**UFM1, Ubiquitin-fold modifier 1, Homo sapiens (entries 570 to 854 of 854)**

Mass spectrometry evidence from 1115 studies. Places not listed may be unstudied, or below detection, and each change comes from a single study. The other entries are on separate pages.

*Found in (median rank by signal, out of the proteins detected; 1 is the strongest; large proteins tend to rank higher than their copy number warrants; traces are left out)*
  neuroblastoma cells: #2200 of 3800 (1 study)
  AC16 cells (Homo sapiens with Severe acute respiratory syndrome coronavirus 2): #2400 of 4400 (1 study)
  CD4+CCR6+ T cells: #2600 of 5000 (1 study)
  DKFZ-BT66 cells: #2800 of 5700 (1 study)
  A549 cells (Homo sapiens with Simian adenovirus Y25 with Severe acute respiratory syndrome coronavirus 2): #2900 of 6400 (1 study)
  293T cells (Homo sapiens with Severe acute respiratory syndrome coronavirus 2): #3200 of 7600 (1 study)
  iris: #1900 of 2800 (1 study)
  retinal pigment epithelium: #3100 of 7100 (1 study)
  valve interstitial cells: #3200 of 7600 (1 study)
  astrocytes: #2600 of 4800 (2 studies, 2000 to 3100)
  Kasumi-1 cells: #2500 of 4500 (3 studies, 1900 to 3300)
  HFFF2 cells (Homo sapiens with Human betaherpesvirus 5): #3100 of 6800 (1 study)
  lymphoblastoid cells: #2200 of 3600 (2 studies, 1700 to 2800)
  iPSC-derived cardiac cells: #3100 of 6800 (1 study)
  ACHN cells: #2200 of 3400 (1 study)
  H9 embryonic stem cells: #2500 of 4600 (1 study)
  SK-N-SH cells (Homo sapiens with Severe acute respiratory syndrome coronavirus 2): #2500 of 4600 (1 study)
  Huh7 cells (Homo sapiens with SARS coronavirus): #3000 of 6500 (1 study)
  CHME3 cells: #2300 of 3800 (1 study)
  THP-1 cells (Homo sapiens with Semliki Forest virus): #2700 of 4900 (1 study)
  2102Ep cells: #2100 of 3200 (1 study)
  DAOY cells: #3200 of 7000 (1 study)
  Purkinje cells: #2200 of 3400 (1 study)
  dermal microvascular endothelial cells: #3100 of 6700 (2 studies, 2900 to 3300)
  SUP-T1 cells: #2100 of 3100 (1 study)
  OMM2.3 cells: #2200 of 3300 (1 study)
  luminal progenitor cells: #3000 of 5800 (1 study)
  placental villi (Homo sapiens with Zika virus): #2200 of 3200 (1 study)
  LOUCY cells: #2300 of 3600 (1 study)
  OV81.2 cells: #3300 of 7200 (1 study)
  iPSC-derived microglia: #2700 of 4800 (4 studies, 850 to 3600)
  right atrial appendage: #2500 of 3900 (1 study)
  OVSAHO cells: #2800 of 5000 (1 study)
  HPB-ALL cells: #2200 of 3200 (1 study)
  bone marrow mesenchymal stem cells: #3300 of 7100 (1 study)
  Expi293F cells: #2300 of 3400 (1 study)
  cancer cell lines: #3200 of 6600 (1 study)
  LS180 cells: #4100 of 11000 (1 study)
  LS174T cells: #3100 of 6000 (1 study)
  acute myeloid leukemia cells: #2600 of 4300 (1 study)
  iPSC-derived neural cells: #3700 of 8300 (1 study)
  C3A cells: #2400 of 3400 (1 study)
  astrocytes (Homo sapiens with Severe acute respiratory syndrome coronavirus 2): #3100 of 5600 (1 study)
  testis: #3100 of 5700 (1 study)
  U937 cells: #3000 of 5400 (6 studies, 1400 to 5000)
  Mono-Mac-6 cells: #3200 of 6000 (1 study)
  ARPE-19 cells: #3400 of 6600 (2 studies, 1600 to 5100)
  osteoblasts: #3500 of 7100 (1 study)
  N/TERT-1 keratinocytes: #3500 of 6900 (1 study)
  HFFF2 cells: #3500 of 6700 (1 study)
  ovarian carcinoma: #2800 of 4400 (1 study)
  SK-N-BE(2) cells (Homo sapiens with Human alphaherpesvirus 3): #3200 of 5600 (1 study)
  SK-MEL-28 cells: #4500 of 11000 (1 study)
  kidney tubulointerstitium: #3600 of 6800 (1 study)
  HSMM-C3 cells: #2800 of 4100 (1 study)
  HFFF-TERT fibroblasts (Homo sapiens with human cytomegalovirus): #3700 of 7300 (1 study)
  intermediate monocytes: #2800 of 4100 (1 study)
  endothelial cells: #2900 of 4300 (1 study)
  astrocytes (Homo sapiens with Human immunodeficiency virus 1 with Severe acute respiratory syndrome coronavirus 2): #3300 of 5600 (1 study)
  Ewing sarcoma xenograft tumors (Homo sapiens with Mus musculus): #3300 of 5600 (1 study)
  tumor: #3500 of 6200 (1 study)
  colorectal cancer organoids: #3500 of 6200 (1 study)
  metastatic pancreatic ductal adenocarcinoma tumor: #3800 of 7000 (1 study)
  OCI-Ly1 cells: #4000 of 7900 (1 study)
  Huh7 cells (Homo sapiens with MERS coronavirus): #3800 of 6900 (1 study)
  temporal cortex: #3300 of 5300 (1 study)
  HFFF-TERT fibroblasts (Homo sapiens with Human betaherpesvirus 5): #3800 of 7000 (2 studies, 2300 to 5400)
  craniopharyngioma: #3300 of 5300 (1 study)
  MM6 cells: #3500 of 5900 (1 study)
  ERα-CALUX cells: #3200 of 4700 (1 study)
  KM12C cells: #3900 of 6800 (1 study)
  fibroblasts (Homo sapiens with Murine respirovirus): #4100 of 7300 (1 study)
  THP-1 macrophages (Homo sapiens with Vaccinia virus): #4100 of 7200 (1 study)
  KM12SM cells: #3900 of 6700 (1 study)
  MCF7 and T47D cells: #4200 of 7400 (1 study)
  Hep3B2.1-7 cells: #3900 of 6600 (1 study)
  OECM-1 cells: #4000 of 6700 (1 study)
  Hs 578T cells: #3700 of 5800 (1 study)
  LNCaP AI cells: #4000 of 6700 (1 study)
  A549 cells (Homo sapiens with Human adenovirus C serotype 5): #3700 of 5600 (1 study)
  vertebra bone marrow: #3700 of 5400 (1 study)
  1321N1 cells: #5200 of 11000 (1 study)
  GSC456 glioblastoma stem cells: #4200 of 7000 (1 study)
  NALM-6 cells: #4600 of 8100 (1 study)
  QBI-293 cells: #4300 of 7000 (1 study)
  cultured adipocytes: #4000 of 6000 (1 study)
  giant cell tumor of bone cells: #4300 of 7000 (1 study)
  SNU-423 cells: #4200 of 6600 (1 study)
  KCNR cells: #4900 of 8700 (1 study)
  MDA-MB-231-LM2 cells: #3900 of 5600 (1 study)
  thoracic aorta: #4400 of 6800 (1 study)
  ovarian clear cell carcinoma cells: #4200 of 6100 (1 study)
  MDA-MB-468 cells: #4400 of 6700 (3 studies, 680 to 4900)
  OV231 cells: #4600 of 7200 (1 study)
  MAST109 cells: #5100 of 8700 (1 study)
  TEX cells: #4500 of 6800 (1 study)
  embryoid bodies: #4700 of 7200 (1 study)
  1BR3-hTERT cells: #4700 of 7400 (1 study)
  osteosarcoma cells: #4700 of 7100 (1 study)
  SNU-C5 cells: #5000 of 8000 (1 study)
  MEL202 R625G-DEG cells: #5000 of 7900 (1 study)
  SNU-C5 cells (Homo sapiens with Escherichia coli): #5400 of 9100 (1 study)
  Mast97 cells: #5400 of 8700 (1 study)
  kidney tubular epithelial cells: #5700 of 9200 (1 study)
  D283 Med cells: #5800 of 9600 (1 study)

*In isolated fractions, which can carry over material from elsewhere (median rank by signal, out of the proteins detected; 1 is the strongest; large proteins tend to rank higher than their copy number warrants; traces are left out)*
  SW480 cells, culture medium: #120 of 5100 (1 study)
  foreskin fibroblasts, cytoplasm: #330 of 5900 (1 study)
  LS1034 cells, culture medium: #400 of 5700 (1 study)
  MCF-7 cells, culture medium: #140 of 580 (1 study)
  mammary epithelial cells, ribosomes: #170 of 880 (1 study)
  IMR-90 cells, soluble fraction: #490 of 7100 (1 study)
  U2OS cells, mitochondrial membranes: #360 of 3600 (1 study)
  engineered vascular tissue, soluble extract: #610 of 8100 (1 study)
  naive pluripotent stem cells, chromatin: #520 of 5600 (1 study)
  fibroblasts, mitochondria-enriched membranes: #380 of 3100 (1 study)
  NB-EBC1 cells, plasma membrane: #520 of 5000 (1 study)
  pancreatic ductal adenocarcinoma cells, secretome: #450 of 3100 (1 study)
  Huh7 cells, polysomes: #290 of 1100 (1 study)
  HUVEC, extracellular matrix deposit: #360 of 1700 (1 study)
  brain, extracellular matrix: #310 of 1200 (1 study)
  NGP cells, plasma membrane: #650 of 5500 (1 study)
  HEK293F cells, microsomes: #610 of 3500 (1 study)
  U2OS cells, mitochondria-enriched membranes: #660 of 3900 (1 study)
  BEAS-2B cells, cytoplasm: #670 of 3800 (1 study)
  umbilical vein endothelial cells, mitochondria (Homo sapiens with Acinetobacter baumannii): #560 of 2600 (1 study)
  neuroblastoma xenograft, plasma membrane: #750 of 4300 (1 study)
  induced pluripotent stem cells, mitochondria-enriched membranes: #670 of 3300 (1 study)
  mesenchymal stromal cells, extracellular vesicles: #540 of 2200 (1 study)
  SH-SY5Y cells, plasma membrane: #800 of 4600 (1 study)
  hippocampus, lysis buffer extract: #780 of 4300 (1 study)
  BLaER1 cells, chromatin: #820 of 4800 (1 study)
  NBL-S cells, plasma membrane: #830 of 4800 (1 study)
  HEK293F cells, cytoplasm: #920 of 5700 (1 study)
  Caco-2 cells, culture medium: #540 of 2000 (1 study)
  HEK293 cells, culture medium: #610 of 2500 (1 study)
  PANC-1 cells, culture medium: #690 of 2800 (1 study)
  HEK293T cells, mitochondria: #700 of 2900 (1 study)
  NLF cells, plasma membrane: #870 of 4300 (1 study)
  Kelly cells, plasma membrane: #770 of 3400 (1 study)
  IMR-90 cells, insoluble fraction: #1200 of 7300 (1 study)
  SK-N-BE(2)-C cells, plasma membrane: #960 of 4900 (1 study)
  AMO-1 cells, cell surface: #810 of 3400 (1 study)
  iPSC-derived astrocytes, extracellular vesicles: #920 of 3600 (1 study)
  IMR-5 cells, plasma membrane: #1100 of 4500 (1 study)
  hippocampus, RIPA buffer extract: #1000 of 4200 (1 study)
  iPSC-derived astrocytes, extracellular vesicles (Homo sapiens with JC polyomavirus): #980 of 3600 (1 study)
  engineered vascular tissue, ECM-enriched extract (guanidine): #1800 of 7800 (1 study)

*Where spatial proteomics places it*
  cytosol: HEK293 cells, SGBS adipocytes, SGBS preadipocytes, A549 cells
  endoplasmic reticulum (UniProt gives nucleus and cytoplasm): Flp-In 293 cells, A549 cells
  cytoplasm: MRC-5 cells, fibroblasts

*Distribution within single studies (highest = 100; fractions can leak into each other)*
  haematopoietic and lymphoid cancer cell lines 100, large intestine cancer cell lines 66, stomach cancer cell lines 55, kidney cancer cell lines 51, down to biliary tract cancer cell lines 16
  LCC2 cells 100, MCF7 cells 77, SK-BR-3 cells 69, HCC1954 cells 67, down to HCC1569 cells 47
  BT-20 cells 100, HCC38 cells 89, MCF7 cells 79, HCC1419 cells 68, down to MDA-MB-157 cells 45
  cortical neurons 100, neural progenitor cells 44, induced pluripotent stem cells 26
  foreskin fibroblasts 100, embryoid bodies 47, induced pluripotent stem cells 43
  foreskin fibroblasts 100, embryoid bodies 63, embryonic stem cells 54
  SD-1 cells 100, PL-21 cells 92, PLB-985 cells 82, MOLM-13 cells 68, down to MM6 cells 18
  SK-MEL-3 cells 100, G-361 cells 94, A375 cells 60, RPMI-7951 cells 52, down to SH-4 cells 42
  TANOUE cells 100, TALL-104 cells 57, MN-60 cells 56, COG-LL-356h cells 51, down to SEM cells 26
  foreskin fibroblasts 100, embryonic stem cells 34, 2102Ep cells 18
  vertebra 100, skull 74, pelvis 42
  adipocytes 100, white adipose tissue 87, stromal vascular fraction 37
  SNU-387 cells 100, HLE cells 49, HepG2 cells 43, Huh7 cells 41, down to PLC/PRF/5 cells 23
  SK-MEL-147 cells 100, BLM cells 96, MCF7 cells 94, NCI-H2030 cells 86, down to SK-MEL-2 cells 47
  pancreatic cancer cell lines culture medium 100, lung cancer cell lines culture medium 74, colorectal cancer cell lines culture medium 68, cancer-associated fibroblasts culture medium 52
  SW1990 cells 100, PANC-1 cells 61, MIA PaCa-2 cells 42, Panc 10.05 cells 42, down to HPAC cells 32
  SNU-387 cells 100, PH5CM-LTb1 cells 51, HLE cells 49, PH5CH-LTm cells 48, down to PLC/PRF/5 cells 23
  GIN31 cells membranes 100, GIN28 cells membranes 81, astrocytes membranes 58, GIN8 cells membranes 49
  A2780 cells 100, KURAMOCHI cells 82, ES-2 cells 57, JHOC-5 cells 56, down to OVSAHO cells 26

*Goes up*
  PTGES3 CRISPRi knockdown vs control sgRNA, in human 22Rv1 prostate cancer cells expressing CRISPRi: 2.9-fold (n=3)
  RTCB knockout vs non-targeting control, both pre-treated with interferon alpha, in human A549 lung adenocarcinoma cells pre-treated with interferon alpha: 1.5-fold (n=4)
  3D culture vs 2D adherent culture, control shGFP cells, in human A673 Ewing sarcoma cells: 1.5-fold (n=3)
  SARS-CoV-2 infection (24 h) vs mock, in human Calu-3 cells: 1.5-fold (n=3)
  day 43 vs day 0 of differentiation, in human cerebral organoids derived from stem cells: 1.5-fold (n=4)
  day 70 vs day 0 of differentiation, in human cerebral organoids derived from stem cells: 1.8-fold (n=4)
  day 120 vs day 0 of differentiation, in human cerebral organoids derived from stem cells: 2-fold (n=4)
  neurons vs neural progenitor cells, in cortical neurons differentiated from human induced pluripotent stem cells vs neural progenitor cells differentiated from human induced pluripotent stem cells: 2.2-fold (n=6)
  cortical organoids (IDMA medium) vs undifferentiated iPSCs, in 10-week cortical organoids differentiated from human induced pluripotent stem cells vs human induced pluripotent stem cells (UCLiOO017-A-1 line): 1.8-fold (n=3)
  120 days of differentiation vs undifferentiated stem cells, in human neocortex-derived neuroepithelial stem cell cultures: 1.6-fold (n=2)
  auxin-induced UPF1 depletion (15 h) vs DMSO, in human HCT116 cells with auxin-inducible degron-tagged UPF1: 1.6-fold (n=5)
  auxin-induced UPF1 depletion (24 h) vs DMSO, in human HCT116 cells with auxin-inducible degron-tagged UPF1: 1.7-fold (n=4)
  formalin fixation vs fresh-frozen, 120 min heat incubation, in human HEK293 cells: 3.2-fold (n=4)
  0.2 mM CoCl2 (24 h) vs untreated, in human HEK293T cells: 1.5-fold (n=3)
  dengue virus 2 infection vs mock, in empty-vector control cells, in human Huh7.5 hepatoma cells transduced with lentivirus: 2.3-fold (n=5)
  replicative senescent vs proliferative, in NP-40-insoluble fraction of human IMR90 lung fibroblasts: 1.5-fold (n=4)
  Inflachromene (5 days) vs untreated, in proliferative early-passage human IMR90 lung fibroblasts: 1.8-fold (n=3)
  induced hepatocytes vs iPSCs, both control, in induced hepatocytes differentiated from human iPSCs in culture vs human induced pluripotent stem cells: 2.9-fold (n=5)
  Ngn2-induced neurons (18 days) vs hiPSCs, in human hiPSC-derived Ngn2-induced neurons vs human hiPSCs: 13-fold (n=2)
  day 4 vs day 0 of neuronal differentiation, in H9 human embryonic stem cells differentiating into induced neurons by NGN2 induction: 1.5-fold (n=2)
  day 6 vs day 0 of neuronal differentiation, in H9 human embryonic stem cells differentiating into induced neurons by NGN2 induction: 1.6-fold (n=2)
  day 8 vs day 0 of neuronal differentiation, in H9 human embryonic stem cells differentiating into induced neurons by NGN2 induction: 2-fold (n=2)
  day 10 vs day 0 of neuronal differentiation, in H9 human embryonic stem cells differentiating into induced neurons by NGN2 induction: 2.3-fold (n=2)
  day 12 vs day 0 of neuronal differentiation, in H9 human embryonic stem cells differentiating into induced neurons by NGN2 induction: 2.3-fold (n=2)
  9 days of differentiation vs undifferentiated iPSCs, in human iPSC-derived NGN2-induced glial-free excitatory neurons (igNeurons) differentiated from iPSCs: 2.6-fold (n=3)
  day 40 neurons vs undifferentiated iPSCs, in human iPSC-derived NGN2-induced glial-free excitatory neurons (igNeurons) differentiated from iPSCs: 2.6-fold (n=3)
  day 7 of neuronal induction vs undifferentiated iPSCs, in human iPSC-derived cells carrying doxycycline-inducible NGN2, cultured feeder-free: 2-fold (n=3)
  day 14 of neuronal induction vs undifferentiated iPSCs, in human iPSC-derived cells carrying doxycycline-inducible NGN2, cultured feeder-free: 1.6-fold (n=3)
  iPSC-derived endothelial cells (day 21) vs undifferentiated iPSCs, in human iPSC-derived endothelial cells vs human induced pluripotent stem cells: 2.7-fold (n=3)
  day 14 of neuronal differentiation vs undifferentiated iPSCs, in human KOLF2.1J iPSCs differentiated into neurons in culture: 1.7-fold (n=5)
  day 4 of differentiation vs day 0 iPSCs, in human Ff-I01 iPSCs differentiated into hepatocyte-like cells in 2D culture: 1.9-fold (n=2)
  day 21 of differentiation vs day 0 iPSCs, in human Ff-I01 iPSCs differentiated into hepatocyte-like cells in 2D culture: 2.4-fold (n=3)
  apical-out suspension culture vs Matrigel culture, both in differentiation medium for 6 days, in human jejunal enteroids derived from adult stem cells: 1.8-fold (n=4)
  ATP6V1E1 knockdown vs non-targeting control, in lysosomes isolated by Lyso-IP from human K562 CRISPRi cells (total lysosomal extract): 1.9-fold (n=3)
  LIN28A overexpression vs empty vector, in human K562 cells stably transduced with a lentiviral vector: 1.3-fold (n=3)
  10-fold excess cysteine vs complete medium (24 h), in human K562 cells: 1.9-fold (n=4)
  lung adenocarcinoma vs matched adjacent normal lung, in surgically resected lung tissue from lung adenocarcinoma patients: 1.7-fold (n=22)
  classical Hodgkin lymphoma cells vs germinal centre B cells, in laser-microdissected cells from FFPE lymph node tissue of a patient with composite lymphoma: 2.5-fold (n=4, technical repeats)
  TGF-β1 (10 days) vs untreated, in human MCF10A cells: 1.6-fold (n=2)
  palbociclib (7 days) vs DMSO, in serum-free culture medium of human MDA-MB-231 breast cancer cells: 1.8-fold (n=3)
  Plasmax vs DMEM culture medium, in human MDA-MB-231BR breast cancer cells: quantified only in Plasmax (n=3)
  formalin-fixed paraffin-embedded vs fresh frozen preservation, in WHO grade I meningioma tumour tissue from patients: 5.3-fold (n=8)
  E14 (1 µM, 18 h) vs DMSO, in human MM.1S multiple myeloma cells: 1.7-fold (n=4)
  CAF-induced MDSC vs immature dendritic cells, in monocyte-derived myeloid cells from healthy human blood donors: 1.7-fold (n=3)
  IGF1 supplementation vs none, day 5 of differentiation, in primary human myotubes differentiated in culture from skeletal muscle myoblasts in serum-free medium: 1.7-fold (n=4)
  IGF1 supplementation vs none, day 7 of differentiation, in primary human myotubes differentiated in culture from skeletal muscle myoblasts in serum-free medium: 1.5-fold (n=4)
  IGF1 supplementation vs none, day 8 of differentiation, in primary human myotubes differentiated in culture from skeletal muscle myoblasts in serum-free medium: 1.5-fold (n=4)
  JWJ-01-306 (5 days) vs DMSO, in human pancreatic ductal adenocarcinoma cells: 1.7-fold (n=3)
  sotorasib plus JWJ-01-306 vs sotorasib alone (5 days), in human pancreatic ductal adenocarcinoma cells: 1.8-fold (n=3)
  day 59 duct-like organoids vs day 13 pancreatic progenitors, in pancreatic cells differentiated in vitro from human embryonic stem cell line HUES8: 1.5-fold (n=3)
  day 8 vs day 0 of neuronal induction, 2D culture, in human ReNcell neural stem cells differentiated into neurons: 1.4-fold (n=2)
  day 18 vs day 0 of neuronal induction, 2D culture, in human ReNcell neural stem cells differentiated into neurons: 1.7-fold (n=2)
  10-fold excess cysteine vs complete medium (24 h), in human SKBR3 cells: 2.1-fold (n=3)
  early-onset Alzheimer's disease vs age-matched cognitively unimpaired younger controls, in post-mortem middle temporal lobe grey matter from human donors: 1.8-fold (n=11)
  TNF plus cycloheximide (24 h) vs before treatment, in culture supernatant of human THP-1 cells: 2.1-fold (n=4)
  CPSF6 knockdown vs non-silencing control, both at 37 °C, in human U-2 OS osteosarcoma cells: 1.8-fold (n=4)
  CPSF6 knockdown vs non-silencing control, both at 32 °C, in human U-2 OS osteosarcoma cells: 1.7-fold (n=4)
  CPSF6 knockdown vs non-silencing control, both at 39 °C, in human U-2 OS osteosarcoma cells: 1.7-fold (n=4)
  prostratin vs untreated, in human U937 promonocytic cells: 1.3-fold (n=3)
  CKD stage 5 vs healthy controls, in urine of adult people: 8-fold (n=6)
  CKD stage 5 vs CKD stage 1, in urine of adult people: 7.5-fold (n=9)

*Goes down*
  22Rv1 prostate cancer cells vs benign RWPE-1 cells, both in MEM, in human 22Rv1 prostate cancer cells vs human RWPE-1 benign prostate epithelial cells: 1.6-fold (n=3)
  osteogenic induction for 14 days vs growth medium (day 0), mock control cells, in human ASC/TERT1 adipose-derived mesenchymal stem cells carrying an empty vector: 1.8-fold (n=3)
  ARDS vs healthy control, in sorted CD14++CD16- classical blood monocytes of adults: 2.1-fold (n=4)
  prototypic OROV BeAn infection vs mock, in brain organoids derived from human induced pluripotent stem cells: 1.5-fold (n=3)
  UVA irradiation (7 days) vs unirradiated, in primary normal human epidermal keratinocytes (NHEK) expanded in culture: 1.5-fold (n=3)
  invasive carcinoma vs FOXJ1-negative epithelium, in laser-microdissected epithelial cells from human fallopian tube lesions and high-grade serous carcinoma: 1.5-fold (n=6)
  HSV-1 infection 36 h vs 0 h, in human gingival fibroblasts cultured in vitro: 1.6-fold (n=3)
  MG132 vs DMSO in cysteine-free medium, in human HEK293T cells: 1.8-fold (n=4)
  MG132 (from 2 h after infection) vs no MG132, in vaccinia virus infection at 12 h, in human HFFF-TERT fibroblasts: 1.3-fold (n=3)
  Torin2 (24 h) vs DMSO, in human HMC3 microglial cells: 1.7-fold (n=3)
  iPSC 201B7 vs parental dermal fibroblasts, in human induced pluripotent stem cells 201B7 vs human dermal fibroblasts HDF1388 in culture: 4.7-fold (n=3)
  HSV-1 (MOI 1, 5 days) vs mock infection, in human iPSC-derived (KOLF2.1J) neurons differentiated for 21 days: 2-fold (n=3)
  severe alcohol-related hepatitis vs healthy liver, in RIPA-soluble protein fraction of human liver tissue: 1.9-fold (n=11)
  co-culture with MDA-MB-231 cells (24 h, Transwell) vs culture alone, in human MCF7 breast cancer cells: 1.3-fold (n=3)
  3T3-L1A-derived extracellular vesicles (2 µg/ml, 48 h) vs untreated, in human MCF-7 breast cancer cells: 1.9-fold (n=9)
  MDA-MB-231 triple-negative breast cancer cells vs non-tumorigenic MCF-10A cells, in human MDA-MB-231 breast cancer cells vs human MCF-10A breast epithelial cells: 1.5-fold (n=9)
  acinar cell carcinoma vs normal, in formalin-fixed paraffin-embedded pancreas tissue from people: 2-fold (n=9)
  pancreatoblastoma vs normal, in formalin-fixed paraffin-embedded pancreas tissue from people: 3.4-fold (n=9)
  pancreatic ductal adenocarcinoma vs normal, in formalin-fixed paraffin-embedded pancreas tissue from people: 2.7-fold (n=9)
  day 8 vs day 0 of neuronal induction, 3D culture, in human ReNcell neural stem cells differentiated into neurons: 1.5-fold (n=2)
  day 18 vs day 0 of neuronal induction, 3D culture, in human ReNcell neural stem cells differentiated into neurons: 1.7-fold (n=2)
  2 days after wounding vs 1 day after wounding, in full-thickness skin biopsies from leg wounds of healthy older adults: 1.4-fold (n=14)
  MZ1-resistant vs parental, in human SUM159 breast cancer cells: 1.6-fold (n=4)
  20 nm ammonium gold nanoparticles (15 µg/mL, 24 h) vs untreated, in undifferentiated human THP-1 monocytic cells: 1.5-fold (n=3)
  Semliki Forest virus infection vs mock, in human THP-1 cells: 2.4-fold (n=4)
  DON plus prostratin vs untreated, in human U1 promonocytic cells latently infected with HIV-1: 1.7-fold (n=3)
  TA shRNA knockdown vs no knockdown, both with doxycycline for 9 days, in human WaGa Merkel cell carcinoma cells: quantified only in control (n=3)

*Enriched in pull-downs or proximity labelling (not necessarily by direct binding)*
  FLAG-TurboID-UPF1 vs FLAG-TurboID alone, in SMG7 knockout cells with SMG5 knockdown, in streptavidin pull-downs of biotinylated proteins from human Flp-In T-REx 293 cells expressing FLAG-TurboID constructs: quantified only in UPF1 KO+SMG5 KD (n=3)
  FLAG-MAPK1 pull-down vs empty vector pull-down, in anti-FLAG pull-downs from human HCT116 colon cancer cells: 4.9-fold (n=6)
  tLT330-BirA*Flag pull-down vs BirA*Flag alone, in streptavidin pull-downs from human HEK293 cells: 3.4-fold (n=3)
  BioID-Myc-EYA4 pull-down vs BioID-Myc alone, in streptavidin pull-downs of biotinylated proteins from human HEK293T cells expressing BioID-Myc constructs: 11-fold (n=4)

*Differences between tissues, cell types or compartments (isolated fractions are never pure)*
  embryonal carcinoma cells vs foreskin fibroblasts, in Homo sapiens: 4.1-fold lower (n=3)
  primary adipocytes vs stromal vascular fraction, in Homo sapiens: 2.4-fold higher (n=7)
  nucleus vs cytosol, resting cells, in Homo sapiens CD4+ T cells: 3.6-fold lower (n=3)
  membrane/organelle fraction vs cytosol, resting cells, in Homo sapiens CD4+ T cells: 2-fold lower (n=3)
  isolated cerebral vessels vs bulk cortical tissue, in cortical brain tissue of healthy adult humans: 6.2-fold lower (n=4)
  nucleus vs cytoplasm in mock-infected cells, in Homo sapiens cultured cells: 6.2-fold lower (n=4)
  embryonic stem cells vs foreskin fibroblasts, in Homo sapiens: 2.4-fold lower (n=3)
  fibroblasts vs iPSCs, in Homo sapiens: 2.4-fold higher (n=3)
  foreskin fibroblasts vs H9 embryonic stem cells, in Homo sapiens: 1.9-fold higher (n=3)
  foreskin fibroblasts vs HS980 embryonic stem cells, in Homo sapiens: 1.6-fold higher (n=3)
  nuclear vs cytoplasmic fraction, mock-infected, in Homo sapiens foreskin fibroblasts: 4.3-fold lower (n=3)
  immortalized HCMEC/D3 cells vs primary HBMVEC, in Homo sapiens: 1.5-fold lower (n=3)
  nuclear fraction vs cytoplasmic fraction, in Homo sapiens HEK293F cells: 8.7-fold lower (n=4)
  HepG2 cells vs PH5CH hepatocytes, in Homo sapiens: 1.6-fold higher (n=3)
  hiPS cells vs HEK293 cells, both carrying inducible KRAB-dCas9, in Homo sapiens: 2.1-fold higher (n=3)
  KURAMOCHI vs OVSAHO cells, in Homo sapiens: 2.9-fold higher (n=6)
  KURAMOCHI vs NIHOVCAR3 cells, in Homo sapiens: 1.7-fold higher (n=6)
  KURAMOCHI vs CAOV3 cells, in Homo sapiens: 1.7-fold higher (n=6)
  islets vs exocrine tissue, non-pregnant, in Homo sapiens: 2.2-fold lower (n=6)
  PC3 vs 22RV1 cells, both vehicle controls in full medium, in Homo sapiens: 2-fold lower (n=2)
  SCC-25 cells vs HSC-6 cells, in Homo sapiens: 1.7-fold lower (n=3)
  extracellular vesicles vs whole cell lysate, in Homo sapiens trophectoderm stem cells: 3.1-fold lower (n=6)
  whole adipose tissue vs stromal vascular fraction, in Homo sapiens: 2.4-fold higher (n=7)

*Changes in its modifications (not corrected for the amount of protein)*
  S22 phosphorylation (P61960): 10% serum (10 min) vs untreated, in human cardiac myocytes (HCM) in culture: 2-fold lower (n=4)